## Mus musculus Cops9, COP9 signalosome complex subunit 9

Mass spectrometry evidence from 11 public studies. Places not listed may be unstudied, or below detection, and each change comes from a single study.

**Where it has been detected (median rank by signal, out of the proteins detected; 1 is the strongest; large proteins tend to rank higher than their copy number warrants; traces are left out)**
somatosensory cortex: #170 of 250 (1 study)
full-grown oocytes: #1400 of 3400 (1 study)
granulosa cells: #1400 of 3200 (1 study)
dentate gyrus: #1800 of 4700 (1 study)
rectus femoris muscle: #1600 of 2700 (1 study)
round spermatids: #2600 of 7000 (1 study)
spermatogonia: #2700 of 7300 (1 study)
oocytes: #2600 of 4700 (2 studies, 2100 to 3100)
CD8+ T cells: #4700 of 7900 (1 study)

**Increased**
postnatal day 21 vs day 15, in oocytes isolated from mouse ovaries: 1.6x (n=6)
round spermatids vs late diplotene spermatocytes, in sorted male germ cells from mouse testis: 4.1x (n=3)
early diplotene vs late pachytene spermatocytes, in sorted male germ cells from mouse testis: 2x (n=3)

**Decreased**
blastocyst vs full-grown oocyte, in blastocysts from C57BL/6J female x PWK/PhJ male mice, cultured in vitro from 8-cell embryos vs full-grown oocytes of C57BL/6J female mice: 8.6x (n=2)
APP NL-G-F knock-in vs wild type, 12 months old, in CD11b-positive microglia isolated from cerebrum of mice: 1.9x (n=3)

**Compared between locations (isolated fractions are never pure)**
isolated brain endothelial cells vs full brain tissue, in Mus musculus: 3x lower (n=4)